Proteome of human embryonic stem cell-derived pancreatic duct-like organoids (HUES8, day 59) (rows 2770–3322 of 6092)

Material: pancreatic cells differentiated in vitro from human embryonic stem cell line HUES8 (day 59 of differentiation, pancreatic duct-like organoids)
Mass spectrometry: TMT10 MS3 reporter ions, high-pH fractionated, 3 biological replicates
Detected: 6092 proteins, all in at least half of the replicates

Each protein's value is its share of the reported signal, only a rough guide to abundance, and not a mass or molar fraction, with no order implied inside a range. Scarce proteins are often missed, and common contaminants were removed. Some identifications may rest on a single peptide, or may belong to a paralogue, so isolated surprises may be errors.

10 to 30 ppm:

| gene name | protein |
| --- | --- |
| AAMDC | Mth938 domain-containing protein |
| ABHD12 | Lysophosphatidylserine lipase ABHD12 |
| ABLIM1 | Actin-binding LIM protein 1 |
| ABR | Active breakpoint cluster region-related protein |
| ACAD8 | Isobutyryl-CoA dehydrogenase, mitochondrial |
| ACSL5 | Long-chain-fatty-acid--CoA ligase 5 |
| ACYP2 | Acylphosphatase-2 |
| ADAM9 | Disintegrin and metalloproteinase domain-containing protein 9 |
| ADO | 2-aminoethanethiol dioxygenase |
| AHR | Aryl hydrocarbon receptor |
| AIDA | Axin interactor, dorsalization-associated protein |
| AJUBA | LIM domain-containing protein ajuba |
| ALG1 | Chitobiosyldiphosphodolichol beta-mannosyltransferase |
| ALG5 | Dolichyl-phosphate beta-glucosyltransferase |
| ANLN | Anillin |
| AP2S1 | AP-2 complex subunit sigma |
| APAF1 | Apoptotic protease-activating factor 1 |
| APLP2 | Amyloid beta precursor like protein 2 |
| ARAF | Serine/threonine-protein kinase A-Raf |
| ARF6 | ADP-ribosylation factor 6 |
| ARHGAP5 | Rho GTPase-activating protein 5 |
| ARHGEF5 | Rho guanine nucleotide exchange factor 5 |
| ARID1B | AT-rich interactive domain-containing protein 1B |
| ARID2 | AT-rich interactive domain-containing protein 2 |
| ARL1 | ADP-ribosylation factor-like protein 1 |
| ARL8A | ADP-ribosylation factor-like protein 8A |
| ARMC10 | Armadillo repeat-containing protein 10 |
| ARPIN | Arpin |
| ASCC1 | Activating signal cointegrator 1 complex subunit 1 |
| ASF1A | Histone chaperone ASF1A |
| ASRGL1 | Isoaspartyl peptidase/L-asparaginase |
| ATG16L1 | Autophagy-related protein 16-1 |
| ATG3 | Ubiquitin-like-conjugating enzyme ATG3 |
| ATG7 | Ubiquitin-like modifier-activating enzyme ATG7 |
| ATL2 | Atlastin-2 |
| ATP2C1 | Calcium-transporting ATPase type 2C member 1 |
| ATP5J2-PTCD1 |  |
| ATP6V1F | V-type proton ATPase subunit F |
| ATXN2 | Ataxin-2 |
| AUH | Methylglutaconyl-CoA hydratase, mitochondrial |
| BABAM1 | BRISC and BRCA1-A complex member 1 |
| BAG5 | BAG family molecular chaperone regulator 5 |
| BCAR1 | Breast cancer anti-estrogen resistance protein 1 |
| BCAT2 | Branched-chain-amino-acid aminotransferase, mitochondrial |
| BCL10 | B-cell lymphoma/leukemia 10 |
| BCL7A | B-cell CLL/lymphoma 7 protein family member A |
| BICD2 | Protein bicaudal D homolog 2 |
| BIN1 | Myc box-dependent-interacting protein 1 |
| BMS1 | Ribosome biogenesis protein BMS1 homolog |
| BPTF | Nucleosome-remodeling factor subunit BPTF |
| BRCC3 | Lys-63-specific deubiquitinase BRCC36 |
| BRE |  |
| BYSL | Bystin |
| C1orf198 | Uncharacterized protein C1orf198 |
| C2orf47 |  |
| C4orf27 |  |
| C7orf25 | UPF0415 protein C7orf25 |
| C9orf78 | Splicing factor C9orf78 |
| CAMSAP3 | Calmodulin-regulated spectrin-associated protein 3 |
| CAPG | Macrophage-capping protein |
| CARKD |  |
| CASP7 | Caspase-7 |
| CBR4 | 3-oxoacyl-[acyl-carrier-protein] reductase |
| CC2D1B | Coiled-coil and C2 domain-containing protein 1B |
| CCBL1 |  |
| CCDC12 | Coiled-coil domain-containing protein 12 |
| CCDC134 | Coiled-coil domain-containing protein 134 |
| CCDC50 | Coiled-coil domain-containing protein 50 |
| CCDC86 | Coiled-coil domain-containing protein 86 |
| CD99 | CD99 antigen |
| CDC16 | Cell division cycle protein 16 homolog |
| CDK4 | Cyclin-dependent kinase 4 |
| CDK9 | Cyclin-dependent kinase 9 |
| CFAP20 | Cilia- and flagella-associated protein 20 |
| CFDP1 | Craniofacial development protein 1 |
| CGGBP1 | CGG triplet repeat-binding protein 1 |
| CHCHD6 | MICOS complex subunit MIC25 |
| CHMP7 | Charged multivesicular body protein 7 |
| CHTOP | Chromatin target of PRMT1 protein |
| CIRH1A |  |
| CMTR1 | Cap-specific mRNA (nucleoside-2'-O-)-methyltransferase 1 |
| CNOT2 | CCR4-NOT transcription complex subunit 2 |
| COA6 | Cytochrome c oxidase assembly factor 6 homolog |
| COG1 | Conserved oligomeric Golgi complex subunit 1 |
| COG5 | Conserved oligomeric Golgi complex subunit 5 |
| COG6 | Conserved oligomeric Golgi complex subunit 6 |
| COG8 | Conserved oligomeric Golgi complex subunit 8 |
| COL14A1 | Collagen alpha-1(XIV) chain |
| COL18A1 | Collagen alpha-1(XVIII) chain |
| COL2A1 | Collagen alpha-1(II) chain |
| COL4A1 | Collagen alpha-1(IV) chain |
| COL4A2 | Collagen alpha-2(IV) chain |
| COMMD3-BMI1 |  |
| COMMD9 | COMM domain-containing protein 9 |
| CPSF4 | Cleavage and polyadenylation specificity factor subunit 4 |
| CRAT | Carnitine O-acetyltransferase |
| CRYZL1 | Quinone oxidoreductase-like protein 1 |
| CTBS | Di-N-acetylchitobiase |
| CTGF |  |
| CTSL | Procathepsin L |
| CTTNBP2NL | CTTNBP2 N-terminal-like protein |
| CUX1 |  |
| CWC27 | Spliceosome-associated protein CWC27 homolog |
| CYP2S1 | Cytochrome P450 2S1 |
| DCAF7 | DDB1- and CUL4-associated factor 7 |
| DCK | Deoxycytidine kinase |
| DCTN5 | Dynactin subunit 5 |
| DDX50 | ATP-dependent RNA helicase DDX50 |
| DDX56 | Probable ATP-dependent RNA helicase DDX56 |
| DENND4C | DENN domain-containing protein 4C |
| DHFR | Dihydrofolate reductase |
| DHRS1 | Dehydrogenase/reductase SDR family member 1 |
| DHRS11 | Dehydrogenase/reductase SDR family member 11 |
| DHRS7B | Dehydrogenase/reductase SDR family member 7B |
| DHX16 | Pre-mRNA-splicing factor ATP-dependent RNA helicase DHX16 |
| DHX38 | Pre-mRNA-splicing factor ATP-dependent RNA helicase PRP16 |
| DLGAP4 | Disks large-associated protein 4 |
| DNAJA3 | DnaJ homolog subfamily A member 3, mitochondrial |
| DNAJB6 | DnaJ homolog subfamily B member 6 |
| DNMT1 | DNA (cytosine-5)-methyltransferase 1 |
| DNPH1 | 5-hydroxymethyl-dUMP N-hydrolase |
| DNTTIP2 | Deoxynucleotidyltransferase terminal-interacting protein 2 |
| DOCK6 | Dedicator of cytokinesis protein 6 |
| DR1 | Protein Dr1 |
| DRG2 | Developmentally-regulated GTP-binding protein 2 |
| DSG3 | Desmoglein-3 |
| DTNBP1 | Dysbindin |
| DUSP23 | Dual specificity protein phosphatase 23 |
| DVL2 | Segment polarity protein dishevelled homolog DVL-2 |
| ECE1 | Endothelin-converting enzyme 1 |
| EEFSEC | Selenocysteine-specific elongation factor |
| EFHD2 | EF-hand domain-containing protein D2 |
| EGLN1 | Egl nine homolog 1 |
| EHMT2 | Histone-lysine N-methyltransferase EHMT2 |
| EIF2B4 | Translation initiation factor eIF2B subunit delta |
| EIF4ENIF1 | Eukaryotic translation initiation factor 4E transporter |
| ELMOD2 | ELMO domain-containing protein 2 |
| ELOVL1 | Very long chain fatty acid elongase 1 |
| ELP2 | Elongator complex protein 2 |
| ELP3 | Elongator complex protein 3 |
| ENPP4 | Bis(5'-adenosyl)-triphosphatase ENPP4 |
| EPM2AIP1 | EPM2A-interacting protein 1 |
| ERBB2 | Receptor tyrosine-protein kinase erbB-2 |
| ERGIC3 | Endoplasmic reticulum-Golgi intermediate compartment protein 3 |
| ESF1 | ESF1 homolog |
| ESRP2 | Epithelial splicing regulatory protein 2 |
| ESYT2 | Extended synaptotagmin-2 |
| EXOC6B | Exocyst complex component 6B |
| EXOSC1 | Exosome complex component CSL4 |
| EXOSC7 | Exosome complex component RRP42 |
| EXOSC9 | Exosome complex component RRP45 |
| FADD | FAS-associated death domain protein |
| FAM83B | Protein FAM83B |
| FAM84B |  |
| FAM91A1 | Protein FAM91A1 |
| FAM98A | Protein FAM98A |
| FBLL1 | RNA 2'-O-methyltransferase FBLL1 |
| FDXR | NADPH:adrenodoxin oxidoreductase, mitochondrial |
| FECH | Ferrochelatase, mitochondrial |
| FGD4 | FYVE, RhoGEF and PH domain-containing protein 4 |
| FHL1 | Four and a half LIM domains protein 1 |
| FIS1 | Mitochondrial fission 1 protein |
| FMNL2 | Formin-like protein 2 |
| FNDC3A | Fibronectin type-III domain-containing protein 3A |
| FOXK1 | Forkhead box protein K1 |
| FRG1 | Protein FRG1 |
| FTH1 | Ferritin heavy chain |
| GADD45GIP1 | Large ribosomal subunit protein mL64 |
| GALNT3 | Polypeptide N-acetylgalactosaminyltransferase 3 |
| GALT | Galactose-1-phosphate uridylyltransferase |
| GAMT | Guanidinoacetate N-methyltransferase |
| GATAD2B | Transcriptional repressor p66-beta |
| GDA | Guanine deaminase |
| GEMIN4 | Gem-associated protein 4 |
| GID8 | Glucose-induced degradation protein 8 homolog |
| GIT1 | ARF GTPase-activating protein GIT1 |
| GIT2 | ARF GTPase-activating protein GIT2 |
| GLDC | Glycine dehydrogenase (decarboxylating), mitochondrial |
| GNL2 | Nucleolar GTP-binding protein 2 |
| GOLIM4 | Golgi integral membrane protein 4 |
| GOLPH3L | Golgi phosphoprotein 3-like |
| GOSR2 | Golgi SNAP receptor complex member 2 |
| GPATCH8 | G patch domain-containing protein 8 |
| GPD1L | Glycerol-3-phosphate dehydrogenase 1-like protein |
| GPHN | Gephyrin |
| GPX2 | Glutathione peroxidase 2 |
| GSKIP | GSK3B-interacting protein |
| GSTZ1 | Maleylacetoacetate isomerase |
| GTF2E1 | General transcription factor IIE subunit 1 |
| GTF2E2 | Transcription initiation factor IIE subunit beta |
| GTF3C2 | General transcription factor 3C polypeptide 2 |
| GTF3C3 | General transcription factor 3C polypeptide 3 |
| GTPBP6 | Putative GTP-binding protein 6 |
| HACD2 | Very-long-chain (3R)-3-hydroxyacyl-CoA dehydratase 2 |
| HACL1 | 2-hydroxyacyl-CoA lyase 1 |
| HDAC6 | Protein deacetylase HDAC6 |
| HDDC2 | 5'-deoxynucleotidase HDDC2 |
| HEATR5B | HEAT repeat-containing protein 5B |
| HGH1 | Protein HGH1 homolog |
| HMG20A | High mobility group protein 20A |
| HOMER1 | Homer protein homolog 1 |
| HPGD | 15-hydroxyprostaglandin dehydrogenase [NAD(+)] |
| HS1BP3 | HCLS1-binding protein 3 |
| HSBP1 | Heat shock factor-binding protein 1 |
| HSD17B7 | 3-keto-steroid reductase/17-beta-hydroxysteroid dehydrogenase 7 |
| HSD17B8 | (3R)-3-hydroxyacyl-CoA dehydrogenase |
| HSDL1 | Inactive hydroxysteroid dehydrogenase-like protein 1 |
| HTT | Huntingtin |
| IGFBP2 | Insulin-like growth factor-binding protein 2 |
| IKBKB | Inhibitor of nuclear factor kappa-B kinase subunit beta |
| INPP1 | Inositol polyphosphate 1-phosphatase |
| INPPL1 | Phosphatidylinositol 3,4,5-trisphosphate 5-phosphatase 2 |
| IREB2 | Iron-responsive element-binding protein 2 |
| IRF2BP1 | Interferon regulatory factor 2-binding protein 1 |
| IRF2BP2 | Interferon regulatory factor 2-binding protein 2 |
| ISOC2 | Isochorismatase domain-containing protein 2 |
| ITM2B | Integral membrane protein 2B |
| KCMF1 | E3 ubiquitin-protein ligase KCMF1 |
| KDM5B | Lysine-specific demethylase 5B |
| KIAA1671 | Uncharacterized protein KIAA1671 |
| KIF2C | Kinesin-like protein KIF2C |
| KIFC1 | Kinesin-like protein KIFC1 |
| KRAS | GTPase KRas |
| L2HGDH | L-2-hydroxyglutarate dehydrogenase, mitochondrial |
| LACTB | Serine beta-lactamase-like protein LACTB, mitochondrial |
| LACTB2 | Endoribonuclease LACTB2 |
| LAMTOR3 | Ragulator complex protein LAMTOR3 |
| LARP4 | La-related protein 4 |
| LARP4B | La-related protein 4B |
| LARS2 | Leucine--tRNA ligase, mitochondrial |
| LEMD2 | LEM domain-containing protein 2 |
| LEO1 | RNA polymerase-associated protein LEO1 |
| LEPREL1 |  |
| LRRC1 | Leucine-rich repeat-containing protein 1 |
| LRSAM1 | E3 ubiquitin-protein ligase LRSAM1 |
| LSG1 | Large subunit GTPase 1 homolog |
| LSM14B | Protein LSM14 homolog B |
| LSM7 | U6 snRNA-associated Sm-like protein LSm7 |
| MAGI1 | Membrane-associated guanylate kinase, WW and PDZ domain-containing protein 1 |
| MAGT1 | Dolichyl-diphosphooligosaccharide--protein glycosyltransferase subunit MAGT1 |
| MAK16 | Protein MAK16 homolog |
| MAP2 | Microtubule-associated protein 2 |
| MAP2K3 | Dual specificity mitogen-activated protein kinase kinase 3 |
| MAP4K5 | Mitogen-activated protein kinase kinase kinase kinase 5 |
| MAP7D1 | MAP7 domain-containing protein 1 |
| MAPK9 | Mitogen-activated protein kinase 9 |
| MAPRE3 | Microtubule-associated protein RP/EB family member 3 |
| MECR | Enoyl-[acyl-carrier-protein] reductase, mitochondrial |
| MED20 | Mediator of RNA polymerase II transcription subunit 20 |
| MED8 | Mediator of RNA polymerase II transcription subunit 8 |
| MEPCE | 7SK snRNA methylphosphate capping enzyme |
| METTL13 | eEF1A lysine and N-terminal methyltransferase |
| METTL26 | Methyltransferase-like 26 |
| MEX3A | RNA-binding protein MEX3A |
| MFN2 | Mitofusin-2 |
| MIPEP | Mitochondrial intermediate peptidase |
| MISP | Mitotic interactor and substrate of PLK1 |
| MKL2 |  |
| MMAB | Corrinoid adenosyltransferase MMAB |
| MNAT1 | CDK-activating kinase assembly factor MAT1 |
| MOCS3 | Adenylyltransferase and sulfurtransferase MOCS3 |
| MORC2 | ATPase MORC2 |
| MORF4L1 | Mortality factor 4-like protein 1 |
| MPDU1 | Mannose-P-dolichol utilization defect 1 protein |
| MPI | Mannose-6-phosphate isomerase |
| MRPL14 | Large ribosomal subunit protein uL14m |
| MRPL27 | Large ribosomal subunit protein bL27m |
| MRPL30 | Large ribosomal subunit protein uL30m |
| MRPL32 | Large ribosomal subunit protein bL32m |
| MRPL4 | Large ribosomal subunit protein uL4m |
| MRPL40 | Large ribosomal subunit protein mL40 |
| MRPL41 | Large ribosomal subunit protein mL41 |
| MRPL50 | Large ribosomal subunit protein mL50 |
| MRPL53 | Large ribosomal subunit protein mL53 |
| MRPL54 | Large ribosomal subunit protein mL54 |
| MRPL55 | Large ribosomal subunit protein mL55 |
| MRPL57 | Large ribosomal subunit protein mL63 |
| MRPS16 | Small ribosomal subunit protein bS16m |
| MRPS18A | Large ribosomal subunit protein mL66 |
| MRPS2 | Small ribosomal subunit protein uS2m |
| MRPS26 | Small ribosomal subunit protein mS26 |
| MSTO1 | Protein misato homolog 1 |
| MTPAP | Poly(A) RNA polymerase, mitochondrial |
| MTR | Methionine synthase |
| MTX1 | Metaxin-1 |
| MUC1 | Mucin-1 |
| MVK | Mevalonate kinase |
| MYO1E | Unconventional myosin-Ie |
| MYO5B | Unconventional myosin-Vb |
| MYO9B | Unconventional myosin-IXb |
| NAA25 | N-alpha-acetyltransferase 25, NatB auxiliary subunit |
| NACC1 | Nucleus accumbens-associated protein 1 |
| NCAPG | Condensin complex subunit 3 |
| NCAPH | Condensin complex subunit 2 |
| NCK1 | SH2/SH3 adapter protein NCK1 |
| NDUFA11 | NADH dehydrogenase [ubiquinone] 1 alpha subcomplex subunit 11 |
| NDUFA13 | NADH dehydrogenase [ubiquinone] 1 alpha subcomplex subunit 13 |
| NDUFA3 | NADH dehydrogenase [ubiquinone] 1 alpha subcomplex subunit 3 |
| NDUFAF3 | NADH dehydrogenase [ubiquinone] 1 alpha subcomplex assembly factor 3 |
| NDUFAF4 | NADH dehydrogenase [ubiquinone] 1 alpha subcomplex assembly factor 4 |
| NDUFB11 | NADH dehydrogenase [ubiquinone] 1 beta subcomplex subunit 11, mitochondrial |
| NEDD8 | Ubiquitin-like protein NEDD8 |
| NELFA | Negative elongation factor A |
| NELFE | Negative elongation factor E |
| NEU1 | Sialidase-1 |
| NFYC | Nuclear transcription factor Y subunit gamma |
| NIP7 | 60S ribosome subunit biogenesis protein NIP7 homolog |
| NME1 | Nucleoside diphosphate kinase A |
| NMRAL1 | NmrA-like family domain-containing protein 1 |
| NOB1 | RNA-binding protein NOB1 |
| NOC4L | Nucleolar complex protein 4 homolog |
| NPC1 | NPC intracellular cholesterol transporter 1 |
| NPM3 | Nucleoplasmin-3 |
| NT5DC2 | 5'-nucleotidase domain-containing protein 2 |
| NTMT1 | N-terminal Xaa-Pro-Lys N-methyltransferase 1 |
| NTPCR | Cancer-related nucleoside-triphosphatase |
| NUBP2 | Cytosolic Fe-S cluster assembly factor NUBP2 |
| NUDCD3 | NudC domain-containing protein 3 |
| NUDT12 | NAD-capped RNA hydrolase NUDT12 |
| NUDT15 | Nucleotide triphosphate diphosphatase NUDT15 |
| NUDT16L1 | Tudor-interacting repair regulator protein |
| NUDT3 | Diphosphoinositol polyphosphate phosphohydrolase 1 |
| NUP188 | Nucleoporin NUP188 |
| NUP210 | Nuclear pore membrane glycoprotein 210 |
| NUP43 | Nucleoporin Nup43 |
| OCRL | Inositol polyphosphate 5-phosphatase OCRL |
| OGFR | Opioid growth factor receptor |
| OSBPL2 | Oxysterol-binding protein-related protein 2 |
| OSBPL8 | Oxysterol-binding protein-related protein 8 |
| OTULIN | Ubiquitin thioesterase otulin |
| PACS1 | Phosphofurin acidic cluster sorting protein 1 |
| PALLD | Palladin |
| PARN | Poly(A)-specific ribonuclease PARN |
| PATL1 | Protein PAT1 homolog 1 |
| PDCL3 | Phosducin-like protein 3 |
| PDE7A | High affinity 3',5'-cyclic-AMP phosphodiesterase 7A |
| PDPK1 | 3-phosphoinositide-dependent protein kinase 1 |
| PDPR | Pyruvate dehydrogenase phosphatase regulatory subunit, mitochondrial |
| PEG10 | Retrotransposon-derived protein PEG10 |
| PGPEP1 | Pyroglutamyl-peptidase 1 |
| PHAX | Phosphorylated adapter RNA export protein |
| PIK3R4 | Phosphoinositide 3-kinase regulatory subunit 4 |
| PIP4K2B | Phosphatidylinositol 5-phosphate 4-kinase type-2 beta |
| PLEKHG3 | Pleckstrin homology domain-containing family G member 3 |
| PNPO | Pyridoxine-5'-phosphate oxidase |
| POLD2 | DNA polymerase delta subunit 2 |
| POLR2G | DNA-directed RNA polymerase II subunit RPB7 |
| POLR2H | DNA-directed RNA polymerases I, II, and III subunit RPABC3 |
| POLR2K | DNA-directed RNA polymerases I, II, and III subunit RPABC4 |
| POLR2L | DNA-directed RNA polymerases I, II, and III subunit RPABC5 |
| POLR3A | DNA-directed RNA polymerase III subunit RPC1 |
| PPIP5K2 | Inositol hexakisphosphate and diphosphoinositol-pentakisphosphate kinase 2 |
| PPM1F | Protein phosphatase 1F |
| PPOX | Protoporphyrinogen oxidase |
| PPP1R2 | Protein phosphatase inhibitor 2 |
| PPP1R9B | Neurabin-2 |
| PREB | Guanine nucleotide-exchange factor SEC12 |
| PRICKLE2 | Prickle-like protein 2 |
| PRKACB | cAMP-dependent protein kinase catalytic subunit beta |
| PRKAG1 | 5'-AMP-activated protein kinase subunit gamma-1 |
| PRKRIP1 | PRKR-interacting protein 1 |
| PRNPIP |  |
| PRPF38A | Pre-mRNA-splicing factor 38A |
| PRPSAP1 | Phosphoribosyl pyrophosphate synthase-associated protein 1 |
| PRRC2B | Protein PRRC2B |
| PSMF1 | Proteasome inhibitor PI31 subunit |
| PTP4A2 | Protein tyrosine phosphatase type IVA 2 |
| PTTG1IP | Pituitary tumor-transforming gene 1 protein-interacting protein |
| PVRL2 |  |
| PWP2 | Periodic tryptophan protein 2 homolog |
| QTRT1 | Queuine tRNA-ribosyltransferase catalytic subunit 1 |
| RAB27B | Ras-related protein Rab-27B |
| RAB3B | Ras-related protein Rab-3B |
| RAB8A | Ras-related protein Rab-8A |
| RAB9A | Ras-related protein Rab-9A |
| RABEP2 | Rab GTPase-binding effector protein 2 |
| RABGGTA | Geranylgeranyl transferase type-2 subunit alpha |
| RABGGTB | Geranylgeranyl transferase type-2 subunit beta |
| RABL3 | Rab-like protein 3 |
| RAD23A | UV excision repair protein RAD23 homolog A |
| RALB | Ras-related protein Ral-B |
| RAP2B | Ras-related protein Rap-2b |
| RASA1 | Ras GTPase-activating protein 1 |
| RBBP6 | E3 ubiquitin-protein ligase RBBP6 |
| RBM15B | Putative RNA-binding protein 15B |
| RBM42 | RNA-binding protein 42 |
| RBM6 | RNA-binding protein 6 |
| RBPJ | Recombining binding protein suppressor of hairless |
| RBX1 | E3 ubiquitin-protein ligase RBX1 |
| RCL1 | RNA 3'-terminal phosphate cyclase-like protein |
| REXO4 | RNA exonuclease 4 |
| RFC3 | Replication factor C subunit 3 |
| RFC5 | Replication factor C subunit 5 |
| RHEB | GTP-binding protein Rheb |
| RHOT2 | Mitochondrial Rho GTPase 2 |
| RIF1 | Telomere-associated protein RIF1 |
| RNASEH2A | Ribonuclease H2 subunit A |
| RNASEH2B | Ribonuclease H2 subunit B |
| RNF114 | E3 ubiquitin-protein ligase RNF114 |
| RNF2 | E3 ubiquitin-protein ligase RING2 |
| RNGTT | mRNA-capping enzyme |
| RPRD1A | Regulation of nuclear pre-mRNA domain-containing protein 1A |
| RPS27L | Ribosomal protein eS27-like |
| RPS4Y1 | Small ribosomal subunit protein eS4, Y isoform 1 |
| RPS6KB2 | Ribosomal protein S6 kinase beta-2 |
| RQCD1 |  |
| RRM2 | Ribonucleoside-diphosphate reductase subunit M2 |
| RRP1 | Ribosomal RNA processing protein 1 homolog A |
| RTN3 | Reticulon-3 |
| SAMM50 | Sorting and assembly machinery component 50 homolog |
| SAP30BP | SAP30-binding protein |
| SAR1B | Small COPII coat GTPase SAR1B |
| SCAF4 | SR-related and CTD-associated factor 4 |
| SCAMP2 | Secretory carrier-associated membrane protein 2 |
| SCLY | Selenocysteine lyase |
| SCRN2 | Secernin-2 |
| SDCBP | Syntenin-1 |
| SEC11C | Signal peptidase complex catalytic subunit SEC11C |
| SEC61A1 | Protein transport protein Sec61 subunit alpha isoform 1 |
| SEC61B | Protein transport protein Sec61 subunit beta |
| SEC63 | Translocation protein SEC63 homolog |
| SEL1L | Protein sel-1 homolog 1 |
| SERPINB2 | Plasminogen activator inhibitor 2 |
| SERPING1 | Plasma protease C1 inhibitor |
| SETD3 | Actin-histidine N-methyltransferase |
| SH3BGRL2 | SH3 domain-binding glutamic acid-rich-like protein 2 |
| SHC1 | SHC-transforming protein 1 |
| SHROOM2 | Protein Shroom2 |
| SIL1 | Nucleotide exchange factor SIL1 |
| SLC25A22 | Mitochondrial glutamate carrier 1 |
| SLC2A1 | Solute carrier family 2, facilitated glucose transporter member 1 |
| SLC35B2 | Adenosine 3'-phospho 5'-phosphosulfate transporter 1 |
| SLC38A10 | Solute carrier family 38 member 10 |
| SLC4A4 | Electrogenic sodium bicarbonate cotransporter 1 |
| SLIT3 | Slit homolog 3 protein |
| SMNDC1 | Survival of motor neuron-related-splicing factor 30 |
| SNAP23 | Synaptosomal-associated protein 23 |
| SNX18 | Sorting nexin-18 |
| SNX27 | Sorting nexin-27 |
| SNX4 | Sorting nexin-4 |
| SORBS2 | Sorbin and SH3 domain-containing protein 2 |
| SORBS3 | Vinexin |
| SPAG7 | Sperm-associated antigen 7 |
| SPATA5 |  |
| SPCS1 | Signal peptidase complex subunit 1 |
| SPECC1L | Cytospin-A |
| SPEN | Msx2-interacting protein |
| SPINT1 | Kunitz-type protease inhibitor 1 |
| SPINT2 | Kunitz-type protease inhibitor 2 |
| SPTBN2 | Spectrin beta chain, non-erythrocytic 2 |
| SQSTM1 | Sequestosome-1 |
| SRPRB | Signal recognition particle receptor subunit beta |
| SRRM1 | Serine/arginine repetitive matrix protein 1 |
| SS18 | Protein SSXT |
| SSFA2 |  |
| SSH3 | Protein phosphatase Slingshot homolog 3 |
| SSU72 | RNA polymerase II subunit A C-terminal domain phosphatase SSU72 |
| STAU2 | Double-stranded RNA-binding protein Staufen homolog 2 |
| STK38 | Serine/threonine-protein kinase 38 |
| STK38L | Serine/threonine-protein kinase 38-like |
| STK4 | Serine/threonine-protein kinase 4 |
| SUPT4H1 | Transcription elongation factor SPT4 |
| TAB1 | TGF-beta-activated kinase 1 and MAP3K7-binding protein 1 |
| TAOK1 | Serine/threonine-protein kinase TAO1 |
| TARBP2 | RISC-loading complex subunit TARBP2 |
| TBC1D17 | TBC1 domain family member 17 |
| TBC1D23 | TBC1 domain family member 23 |
| TBC1D4 | TBC1 domain family member 4 |
| TBC1D9B | TBC1 domain family member 9B |
| TBCC | Tubulin-specific chaperone C |
| TCEB3 |  |
| TCF25 | Ribosome quality control complex subunit TCF25 |
| TEAD3 | Transcriptional enhancer factor TEF-5 |
| TFCP2 | Alpha-globin transcription factor CP2 |
| TFIP11 | Tuftelin-interacting protein 11 |
| THBS1 | Thrombospondin-1 |
| THOC6 | THO complex subunit 6 |
| TLDC1 |  |
| TMA16 | Translation machinery-associated protein 16 |
| TMED1 | Transmembrane emp24 domain-containing protein 1 |
| TMSB15B | Thymosin beta-15B |
| TMTC3 | Protein O-mannosyl-transferase TMTC3 |
| TMX2 | Thioredoxin-related transmembrane protein 2 |
| TMX3 | Protein disulfide-isomerase TMX3 |
| TNPO2 | Transportin-2 |
| TOM1 | Target of Myb1 membrane trafficking protein |
| TOMM40 | Mitochondrial import receptor subunit TOM40 homolog |
| TOR1B | Torsin-1B |
| TOX4 | TOX high mobility group box family member 4 |
| TP53 | Cellular tumor antigen p53 |
| TP53BP2 | Apoptosis-stimulating of p53 protein 2 |
| TPPP3 | Tubulin polymerization-promoting protein family member 3 |
| TPX2 | Targeting protein for Xklp2 |
| TRAF2 | TNF receptor-associated factor 2 |
| TRAPPC1 | Trafficking protein particle complex subunit 1 |
| TRAPPC8 | Trafficking protein particle complex subunit 8 |
| TRIM2 | Tripartite motif-containing protein 2 |
| TRIM29 | Tripartite motif-containing protein 29 |
| TRIP12 | E3 ubiquitin-protein ligase TRIP12 |
| TRMT11 | tRNA (guanine(10)-N(2))-methyltransferase TRMT11 |
| TRMT1L | tRNA (guanine(27)-N(2))-dimethyltransferase |
| TRMT6 | tRNA (adenine(58)-N(1))-methyltransferase non-catalytic subunit TRM6 |
| TSPAN6 | Tetraspanin-6 |
| TSPAN8 | Tetraspanin-8 |
| TTC4 | Tetratricopeptide repeat protein 4 |
| TTC9C | Tetratricopeptide repeat protein 9C |
| TUBB2B | Tubulin beta-2B chain |
| TUBGCP2 | Gamma-tubulin complex component 2 |
| TXLNG | Gamma-taxilin |
| TXNRD2 | Thioredoxin reductase 2, mitochondrial |
| UBA52 | Ubiquitin-ribosomal protein eL40 fusion protein |
| UBE2D1 | Ubiquitin-conjugating enzyme E2 D1 |
| UBE2E2 | Ubiquitin-conjugating enzyme E2 E2 |
| UBP1 | Upstream-binding protein 1 |
| UBR5 | E3 ubiquitin-protein ligase UBR5 |
| UBXN6 | UBX domain-containing protein 6 |
| UFM1 | Ubiquitin-fold modifier 1 |
| UHRF1 | E3 ubiquitin-protein ligase UHRF1 |
| UNC119B | Protein unc-119 homolog B |
| UQCR10 | Cytochrome b-c1 complex subunit 9 |
| USMG5 |  |
| USP48 | Ubiquitin carboxyl-terminal hydrolase 48 |
| UTP18 | U3 small nucleolar RNA-associated protein 18 homolog |
| VCPIP1 | Deubiquitinating protein VCPIP1 |
| VILL | Villin-like protein |
| VIPAS39 | Spermatogenesis-defective protein 39 homolog |
| VPS41 | Vacuolar protein sorting-associated protein 41 homolog |
| VPS45 | Vacuolar protein sorting-associated protein 45 |
| VSIG1 | V-set and immunoglobulin domain-containing protein 1 |
| WASH3P | Putative WAS protein family homolog 3 |
| WDR44 | WD repeat-containing protein 44 |
| WDR45B | WD repeat domain phosphoinositide-interacting protein 3 |
| WDR48 | WD repeat-containing protein 48 |
| WDR70 | WD repeat-containing protein 70 |
| WDR92 |  |
| XPOT | Exportin-T |
| YES1 | Tyrosine-protein kinase Yes |
| YIPF5 | Protein YIPF5 |
| YTHDF1 | YTH domain-containing family protein 1 |
| ZAK |  |
| ZC3H11A | Zinc finger CCCH domain-containing protein 11A |
| ZC3H13 | Zinc finger CCCH domain-containing protein 13 |
| ZC3H7A | Zinc finger CCCH domain-containing protein 7A |
| ZC3H7B | Zinc finger CCCH domain-containing protein 7B |
| ZC3HC1 | Zinc finger C3HC-type protein 1 |
| ZCCHC11 |  |
| ZCCHC8 | Zinc finger CCHC domain-containing protein 8 |
| ZFPL1 | Zinc finger protein-like 1 |
| ZFYVE16 | Zinc finger FYVE domain-containing protein 16 |
| ZMIZ1 | Zinc finger MIZ domain-containing protein 1 |
| ZNF24 | Zinc finger protein 24 |
| ZNF462 | Zinc finger protein 462 |
| ZNF622 | Cytoplasmic 60S subunit biogenesis factor ZNF622 |